Drosophila melanogaster l(2)35Di, Complex I-B17

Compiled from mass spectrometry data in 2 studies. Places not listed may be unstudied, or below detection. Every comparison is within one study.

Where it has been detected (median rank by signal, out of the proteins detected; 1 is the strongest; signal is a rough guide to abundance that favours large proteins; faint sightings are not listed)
- whole body [no. 490 of 3100 (1 study)]
- female reproductive tract [no. 360 of 1700 (1 study)]
- male accessory gland [no. 450 of 1500 (1 study)]